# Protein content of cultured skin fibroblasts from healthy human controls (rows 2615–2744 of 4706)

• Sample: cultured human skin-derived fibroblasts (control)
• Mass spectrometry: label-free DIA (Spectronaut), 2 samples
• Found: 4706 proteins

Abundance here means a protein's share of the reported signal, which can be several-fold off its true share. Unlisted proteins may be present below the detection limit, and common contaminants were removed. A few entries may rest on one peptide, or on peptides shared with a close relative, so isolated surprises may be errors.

{"rank": 2615, "gene_name": "RNF181", "protein_id": "Q9P0P0", "protein_name": "E3 ubiquitin-protein ligase RNF181", "amount (ppm)": 39}
{"rank": 2616, "gene_name": "COMMD5", "protein_id": "Q9GZQ3", "protein_name": "COMM domain-containing protein 5", "amount (ppm)": 39}
{"rank": 2617, "gene_name": "DCK", "protein_id": "P27707", "protein_name": "Deoxycytidine kinase", "amount (ppm)": 39}
{"rank": 2618, "gene_name": "PITPNA", "protein_id": "Q00169", "protein_name": "Phosphatidylinositol transfer protein alpha isoform", "amount (ppm)": 39}
{"rank": 2619, "gene_name": "MRPL47", "protein_id": "Q9HD33", "protein_name": "Large ribosomal subunit protein uL29m", "amount (ppm)": 39}
{"rank": 2620, "gene_name": "SCO1", "protein_id": "O75880", "protein_name": "Protein SCO1 homolog, mitochondrial", "amount (ppm)": 39}
{"rank": 2621, "gene_name": "SIGMAR1", "protein_id": "Q99720", "protein_name": "Sigma non-opioid intracellular receptor 1", "amount (ppm)": 39}
{"rank": 2622, "gene_name": "RBFOX2", "protein_id": "O43251", "protein_name": "RNA binding protein fox-1 homolog 2", "amount (ppm)": 39}
{"rank": 2623, "gene_name": "MAP4K5", "protein_id": "Q9Y4K4", "protein_name": "Mitogen-activated protein kinase kinase kinase kinase 5", "amount (ppm)": 39}
{"rank": 2624, "gene_name": "HEATR5A", "protein_id": "Q86XA9", "protein_name": "HEAT repeat-containing protein 5A", "amount (ppm)": 39}
{"rank": 2625, "gene_name": "DHX29", "protein_id": "Q7Z478", "protein_name": "ATP-dependent RNA helicase DHX29", "amount (ppm)": 39}
{"rank": 2626, "gene_name": "PTMA", "protein_id": "P06454", "protein_name": "Prothymosin alpha", "amount (ppm)": 39}
{"rank": 2627, "gene_name": "GGCX", "protein_id": "P38435", "protein_name": "Vitamin K-dependent gamma-carboxylase", "amount (ppm)": 39}
{"rank": 2628, "gene_name": "HS2ST1", "protein_id": "Q7LGA3", "protein_name": "Heparan sulfate 2-O-sulfotransferase 1", "amount (ppm)": 39}
{"rank": 2629, "gene_name": "RBM15", "protein_id": "Q96T37", "protein_name": "RNA-binding protein 15", "amount (ppm)": 39}
{"rank": 2630, "gene_name": "GGH", "protein_id": "Q92820", "protein_name": "Gamma-glutamyl hydrolase", "amount (ppm)": 39}
{"rank": 2631, "gene_name": "DOHH", "protein_id": "Q9BU89", "protein_name": "Deoxyhypusine hydroxylase", "amount (ppm)": 39}
{"rank": 2632, "gene_name": "STX18", "protein_id": "Q9P2W9", "protein_name": "Syntaxin-18", "amount (ppm)": 39}
{"rank": 2633, "gene_name": "RAB8A", "protein_id": "P61006", "protein_name": "Ras-related protein Rab-8A", "amount (ppm)": 39}
{"rank": 2634, "gene_name": "SHFL", "protein_id": "Q9NUL5", "protein_name": "Shiftless antiviral inhibitor of ribosomal frameshifting protein", "amount (ppm)": 39}
{"rank": 2635, "gene_name": "GPSM1", "protein_id": "Q86YR5", "protein_name": "G-protein-signaling modulator 1", "amount (ppm)": 39}
{"rank": 2636, "gene_name": "TSFM", "protein_id": "P43897", "protein_name": "Elongation factor Ts, mitochondrial", "amount (ppm)": 39}
{"rank": 2637, "gene_name": "WASF1", "protein_id": "Q92558", "protein_name": "Actin-binding protein WASF1", "amount (ppm)": 39}
{"rank": 2638, "gene_name": "DOCK7", "protein_id": "Q96N67", "protein_name": "Dedicator of cytokinesis protein 7", "amount (ppm)": 39}
{"rank": 2639, "gene_name": "SRRM1", "protein_id": "Q8IYB3", "protein_name": "Serine/arginine repetitive matrix protein 1", "amount (ppm)": 39}
{"rank": 2640, "gene_name": "POLR2E", "protein_id": "P19388", "protein_name": "DNA-directed RNA polymerases I, II, and III subunit RPABC1", "amount (ppm)": 39}
{"rank": 2641, "gene_name": "HGFAC", "protein_id": "Q04756", "protein_name": "Hepatocyte growth factor activator serine protease", "amount (ppm)": 39}
{"rank": 2642, "gene_name": "CAPN5", "protein_id": "O15484", "protein_name": "Calpain-5", "amount (ppm)": 39}
{"rank": 2643, "gene_name": "GREM1", "protein_id": "O60565", "protein_name": "Gremlin-1", "amount (ppm)": 39}
{"rank": 2644, "gene_name": "NMT2", "protein_id": "O60551", "protein_name": "Glycylpeptide N-tetradecanoyltransferase 2", "amount (ppm)": 38}
{"rank": 2645, "gene_name": "CLU", "protein_id": "P10909", "protein_name": "Clusterin", "amount (ppm)": 38}
{"rank": 2646, "gene_name": "TXNDC9", "protein_id": "O14530", "protein_name": "Thioredoxin domain-containing protein 9", "amount (ppm)": 38}
{"rank": 2647, "gene_name": "WDR4", "protein_id": "P57081", "protein_name": "tRNA (guanine-N(7)-)-methyltransferase non-catalytic subunit WDR4", "amount (ppm)": 38}
{"rank": 2648, "gene_name": "WDFY1", "protein_id": "Q8IWB7", "protein_name": "WD repeat and FYVE domain-containing protein 1", "amount (ppm)": 38}
{"rank": 2649, "gene_name": "NQO2", "protein_id": "P16083", "protein_name": "Ribosyldihydronicotinamide dehydrogenase [quinone]", "amount (ppm)": 38}
{"rank": 2650, "gene_name": "CHPF", "protein_id": "Q8IZ52", "protein_name": "Chondroitin sulfate synthase 2", "amount (ppm)": 38}
{"rank": 2651, "gene_name": "POLR2K", "protein_id": "P53803", "protein_name": "DNA-directed RNA polymerases I, II, and III subunit RPABC4", "amount (ppm)": 38}
{"rank": 2652, "gene_name": "MRPL49", "protein_id": "Q13405", "protein_name": "Large ribosomal subunit protein mL49", "amount (ppm)": 38}
{"rank": 2653, "gene_name": "ERI3", "protein_id": "O43414", "protein_name": "ERI1 exoribonuclease 3", "amount (ppm)": 38}
{"rank": 2654, "gene_name": "NAGLU", "protein_id": "P54802", "protein_name": "Alpha-N-acetylglucosaminidase", "amount (ppm)": 38}
{"rank": 2655, "gene_name": "KIF11", "protein_id": "P52732", "protein_name": "Kinesin-like protein KIF11", "amount (ppm)": 38}
{"rank": 2656, "gene_name": "TSC22D1", "protein_id": "Q15714", "protein_name": "TSC22 domain family protein 1", "amount (ppm)": 38}
{"rank": 2657, "gene_name": "NDUFB9", "protein_id": "Q9Y6M9", "protein_name": "NADH dehydrogenase [ubiquinone] 1 beta subcomplex subunit 9", "amount (ppm)": 38}
{"rank": 2658, "gene_name": "SLC25A20", "protein_id": "O43772", "protein_name": "Mitochondrial carnitine/acylcarnitine carrier protein", "amount (ppm)": 38}
{"rank": 2659, "gene_name": "TACO1", "protein_id": "Q9BSH4", "protein_name": "Translational activator of cytochrome c oxidase 1", "amount (ppm)": 38}
{"rank": 2660, "gene_name": "CD2AP", "protein_id": "Q9Y5K6", "protein_name": "CD2-associated protein", "amount (ppm)": 38}
{"rank": 2661, "gene_name": "MPG", "protein_id": "P29372", "protein_name": "DNA-3-methyladenine glycosylase", "amount (ppm)": 38}
{"rank": 2662, "gene_name": "CDH13", "protein_id": "P55290", "protein_name": "Cadherin-13", "amount (ppm)": 38}
{"rank": 2663, "gene_name": "CCDC92", "protein_id": "Q53HC0", "protein_name": "Coiled-coil domain-containing protein 92", "amount (ppm)": 38}
{"rank": 2664, "gene_name": "TOP2B", "protein_id": "Q02880", "protein_name": "DNA topoisomerase 2-beta", "amount (ppm)": 38}
{"rank": 2665, "gene_name": "UBE4B", "protein_id": "O95155", "protein_name": "Ubiquitin conjugation factor E4 B", "amount (ppm)": 38}
{"rank": 2666, "gene_name": "GAMT", "protein_id": "Q14353", "protein_name": "Guanidinoacetate N-methyltransferase", "amount (ppm)": 38}
{"rank": 2667, "gene_name": "PPM1B", "protein_id": "O75688", "protein_name": "Protein phosphatase 1B", "amount (ppm)": 38}
{"rank": 2668, "gene_name": "COG8", "protein_id": "Q96MW5", "protein_name": "Conserved oligomeric Golgi complex subunit 8", "amount (ppm)": 38}
{"rank": 2669, "gene_name": "OFD1", "protein_id": "O75665", "protein_name": "Centriole and centriolar satellite protein OFD1", "amount (ppm)": 38}
{"rank": 2670, "gene_name": "KHDRBS3", "protein_id": "O75525", "protein_name": "KH domain-containing, RNA-binding, signal transduction-associated protein 3", "amount (ppm)": 38}
{"rank": 2671, "gene_name": "NDUFB5", "protein_id": "O43674", "protein_name": "NADH dehydrogenase [ubiquinone] 1 beta subcomplex subunit 5, mitochondrial", "amount (ppm)": 38}
{"rank": 2672, "gene_name": "SLC30A7", "protein_id": "Q8NEW0", "protein_name": "Zinc transporter 7", "amount (ppm)": 38}
{"rank": 2673, "gene_name": "LAS1L", "protein_id": "Q9Y4W2", "protein_name": "Ribosomal biogenesis protein LAS1L", "amount (ppm)": 38}
{"rank": 2674, "gene_name": "MAP3K20", "protein_id": "Q9NYL2", "protein_name": "Mitogen-activated protein kinase kinase kinase 20", "amount (ppm)": 38}
{"rank": 2675, "gene_name": "NPR2", "protein_id": "P20594", "protein_name": "Atrial natriuretic peptide receptor 2", "amount (ppm)": 38}
{"rank": 2676, "gene_name": "TRAPPC12", "protein_id": "Q8WVT3", "protein_name": "Trafficking protein particle complex subunit 12", "amount (ppm)": 38}
{"rank": 2677, "gene_name": "PLCD1", "protein_id": "P51178", "protein_name": "1-phosphatidylinositol 4,5-bisphosphate phosphodiesterase delta-1", "amount (ppm)": 38}
{"rank": 2678, "gene_name": "MRPS35", "protein_id": "P82673", "protein_name": "Small ribosomal subunit protein mS35", "amount (ppm)": 38}
{"rank": 2679, "gene_name": "MRPL1", "protein_id": "Q9BYD6", "protein_name": "Large ribosomal subunit protein uL1m", "amount (ppm)": 38}
{"rank": 2680, "gene_name": "CSTF2", "protein_id": "P33240", "protein_name": "Cleavage stimulation factor subunit 2", "amount (ppm)": 38}
{"rank": 2681, "gene_name": "TPBG", "protein_id": "Q13641", "protein_name": "Trophoblast glycoprotein", "amount (ppm)": 38}
{"rank": 2682, "gene_name": "GTF2A1", "protein_id": "P52655", "protein_name": "Transcription initiation factor IIA subunit 1", "amount (ppm)": 38}
{"rank": 2683, "gene_name": "CST3", "protein_id": "P01034", "protein_name": "Cystatin-C", "amount (ppm)": 38}
{"rank": 2684, "gene_name": "SLC27A4", "protein_id": "Q6P1M0", "protein_name": "Long-chain fatty acid transport protein 4", "amount (ppm)": 37}
{"rank": 2685, "gene_name": "ABRAXAS2", "protein_id": "Q15018", "protein_name": "BRISC complex subunit Abraxas 2", "amount (ppm)": 37}
{"rank": 2686, "gene_name": "NUP62", "protein_id": "P37198", "protein_name": "Nuclear pore glycoprotein p62", "amount (ppm)": 37}
{"rank": 2687, "gene_name": "CHP1", "protein_id": "Q99653", "protein_name": "Calcineurin B homologous protein 1", "amount (ppm)": 37}
{"rank": 2688, "gene_name": "CAMLG", "protein_id": "P49069", "protein_name": "Guided entry of tail-anchored proteins factor CAMLG", "amount (ppm)": 37}
{"rank": 2689, "gene_name": "DNAJC7", "protein_id": "Q99615", "protein_name": "DnaJ homolog subfamily C member 7", "amount (ppm)": 37}
{"rank": 2690, "gene_name": "TRIP10", "protein_id": "Q15642", "protein_name": "Cdc42-interacting protein 4", "amount (ppm)": 37}
{"rank": 2691, "gene_name": "CDK5", "protein_id": "Q00535", "protein_name": "Cyclin-dependent kinase 5", "amount (ppm)": 37}
{"rank": 2692, "gene_name": "SLC30A1", "protein_id": "Q9Y6M5", "protein_name": "Proton-coupled zinc antiporter SLC30A1", "amount (ppm)": 37}
{"rank": 2693, "gene_name": "PFDN4", "protein_id": "Q9NQP4", "protein_name": "Prefoldin subunit 4", "amount (ppm)": 37}
{"rank": 2694, "gene_name": "COG5", "protein_id": "Q9UP83", "protein_name": "Conserved oligomeric Golgi complex subunit 5", "amount (ppm)": 37}
{"rank": 2695, "gene_name": "RUFY1", "protein_id": "Q96T51", "protein_name": "RUN and FYVE domain-containing protein 1", "amount (ppm)": 37}
{"rank": 2696, "gene_name": "RBM12", "protein_id": "Q9NTZ6", "protein_name": "RNA-binding protein 12", "amount (ppm)": 37}
{"rank": 2697, "gene_name": "CLPTM1L", "protein_id": "Q96KA5", "protein_name": "Lipid scramblase CLPTM1L", "amount (ppm)": 37}
{"rank": 2698, "gene_name": "AK4", "protein_id": "P27144", "protein_name": "Adenylate kinase 4, mitochondrial", "amount (ppm)": 37}
{"rank": 2699, "gene_name": "RWDD4", "protein_id": "Q6NW29", "protein_name": "RWD domain-containing protein 4", "amount (ppm)": 37}
{"rank": 2700, "gene_name": "WBP2", "protein_id": "Q969T9", "protein_name": "WW domain-binding protein 2", "amount (ppm)": 37}
{"rank": 2701, "gene_name": "RABEPK", "protein_id": "Q7Z6M1", "protein_name": "Rab9 effector protein with kelch motifs", "amount (ppm)": 37}
{"rank": 2702, "gene_name": "RPL22L1", "protein_id": "Q6P5R6", "protein_name": "Ribosomal protein eL22-like", "amount (ppm)": 37}
{"rank": 2703, "gene_name": "COMMD3", "protein_id": "Q9UBI1", "protein_name": "COMM domain-containing protein 3", "amount (ppm)": 37}
{"rank": 2704, "gene_name": "PUS1", "protein_id": "Q9Y606", "protein_name": "Pseudouridylate synthase 1 homolog", "amount (ppm)": 37}
{"rank": 2705, "gene_name": "RRP12", "protein_id": "Q5JTH9", "protein_name": "RRP12-like protein", "amount (ppm)": 37}
{"rank": 2706, "gene_name": "BCS1L", "protein_id": "Q9Y276", "protein_name": "Mitochondrial chaperone BCS1", "amount (ppm)": 37}
{"rank": 2707, "gene_name": "APOBEC3C", "protein_id": "Q9NRW3", "protein_name": "DNA dC->dU-editing enzyme APOBEC-3C", "amount (ppm)": 37}
{"rank": 2708, "gene_name": "EBNA1BP2", "protein_id": "Q99848", "protein_name": "Probable rRNA-processing protein EBP2", "amount (ppm)": 37}
{"rank": 2709, "gene_name": "PRXL2C", "protein_id": "Q7RTV5", "protein_name": "Peroxiredoxin-like 2C", "amount (ppm)": 37}
{"rank": 2710, "gene_name": "SELENOK", "protein_id": "Q9Y6D0", "protein_name": "Selenoprotein K", "amount (ppm)": 37}
{"rank": 2711, "gene_name": "CHD4", "protein_id": "Q14839", "protein_name": "Chromodomain-helicase-DNA-binding protein 4", "amount (ppm)": 37}
{"rank": 2712, "gene_name": "FARP1", "protein_id": "Q9Y4F1", "protein_name": "FERM, ARHGEF and pleckstrin domain-containing protein 1", "amount (ppm)": 37}
{"rank": 2713, "gene_name": "MED24", "protein_id": "O75448", "protein_name": "Mediator of RNA polymerase II transcription subunit 24", "amount (ppm)": 37}
{"rank": 2714, "gene_name": "ATXN2", "protein_id": "Q99700", "protein_name": "Ataxin-2", "amount (ppm)": 37}
{"rank": 2715, "gene_name": "ASCC2", "protein_id": "Q9H1I8", "protein_name": "Activating signal cointegrator 1 complex subunit 2", "amount (ppm)": 37}
{"rank": 2716, "gene_name": "ASAP2", "protein_id": "O43150", "protein_name": "Arf-GAP with SH3 domain, ANK repeat and PH domain-containing protein 2", "amount (ppm)": 37}
{"rank": 2717, "gene_name": "NUP107", "protein_id": "P57740", "protein_name": "Nuclear pore complex protein Nup107", "amount (ppm)": 37}
{"rank": 2718, "gene_name": "CAP2", "protein_id": "P40123", "protein_name": "Adenylyl cyclase-associated protein 2", "amount (ppm)": 37}
{"rank": 2719, "gene_name": "CBX1", "protein_id": "P83916", "protein_name": "Chromobox protein homolog 1", "amount (ppm)": 37}
{"rank": 2720, "gene_name": "STX4", "protein_id": "Q12846", "protein_name": "Syntaxin-4", "amount (ppm)": 37}
{"rank": 2721, "gene_name": "GADD45GIP1", "protein_id": "Q8TAE8", "protein_name": "Large ribosomal subunit protein mL64", "amount (ppm)": 37}
{"rank": 2722, "gene_name": "PDCL3", "protein_id": "Q9H2J4", "protein_name": "Phosducin-like protein 3", "amount (ppm)": 37}
{"rank": 2723, "gene_name": "INPP5F", "protein_id": "Q9Y2H2", "protein_name": "Phosphatidylinositide phosphatase SAC2", "amount (ppm)": 37}
{"rank": 2724, "gene_name": "TRIM3", "protein_id": "O75382", "protein_name": "Tripartite motif-containing protein 3", "amount (ppm)": 37}
{"rank": 2725, "gene_name": "GNPAT", "protein_id": "O15228", "protein_name": "Dihydroxyacetone phosphate acyltransferase", "amount (ppm)": 37}
{"rank": 2726, "gene_name": "SCYL2", "protein_id": "Q6P3W7", "protein_name": "SCY1-like protein 2", "amount (ppm)": 37}
{"rank": 2727, "gene_name": "NUP43", "protein_id": "Q8NFH3", "protein_name": "Nucleoporin Nup43", "amount (ppm)": 37}
{"rank": 2728, "gene_name": "HPCAL1", "protein_id": "P37235", "protein_name": "Hippocalcin-like protein 1", "amount (ppm)": 37}
{"rank": 2729, "gene_name": "DIP2B", "protein_id": "Q9P265", "protein_name": "Disco-interacting protein 2 homolog B", "amount (ppm)": 37}
{"rank": 2730, "gene_name": "BPNT2", "protein_id": "Q9NX62", "protein_name": "Golgi-resident adenosine 3',5'-bisphosphate 3'-phosphatase", "amount (ppm)": 37}
{"rank": 2731, "gene_name": "BAIAP2", "protein_id": "Q9UQB8", "protein_name": "BAR/IMD domain-containing adapter protein 2", "amount (ppm)": 37}
{"rank": 2732, "gene_name": "CLPX", "protein_id": "O76031", "protein_name": "ATP-dependent clpX-like chaperone, mitochondrial", "amount (ppm)": 37}
{"rank": 2733, "gene_name": "THTPA", "protein_id": "Q9BU02", "protein_name": "Thiamine-triphosphatase", "amount (ppm)": 37}
{"rank": 2734, "gene_name": "SCAF4", "protein_id": "O95104", "protein_name": "SR-related and CTD-associated factor 4", "amount (ppm)": 37}
{"rank": 2735, "gene_name": "DHCR24", "protein_id": "Q15392", "protein_name": "Delta(24)-sterol reductase", "amount (ppm)": 37}
{"rank": 2736, "gene_name": "MRPL13", "protein_id": "Q9BYD1", "protein_name": "Large ribosomal subunit protein uL13m", "amount (ppm)": 37}
{"rank": 2737, "gene_name": "NHERF1", "protein_id": "O14745", "protein_name": "Na(+)/H(+) exchange regulatory cofactor NHE-RF1", "amount (ppm)": 37}
{"rank": 2738, "gene_name": "MXRA7", "protein_id": "P84157", "protein_name": "Matrix-remodeling-associated protein 7", "amount (ppm)": 37}
{"rank": 2739, "gene_name": "TMOD2", "protein_id": "Q9NZR1", "protein_name": "Tropomodulin-2", "amount (ppm)": 36}
{"rank": 2740, "gene_name": "PKD2", "protein_id": "Q13563", "protein_name": "Polycystin-2", "amount (ppm)": 36}
{"rank": 2741, "gene_name": "FADS3", "protein_id": "Q9Y5Q0", "protein_name": "Fatty acid desaturase 3", "amount (ppm)": 36}
{"rank": 2742, "gene_name": "GNL1", "protein_id": "P36915", "protein_name": "Guanine nucleotide-binding protein-like 1", "amount (ppm)": 36}
{"rank": 2743, "gene_name": "ALDH6A1", "protein_id": "Q02252", "protein_name": "Methylmalonate-semialdehyde/malonate-semialdehyde dehydrogenase [acylating], mitochondrial", "amount (ppm)": 36}
{"rank": 2744, "gene_name": "RPL7L1", "protein_id": "Q6DKI1", "protein_name": "Ribosomal protein uL30-like", "amount (ppm)": 36}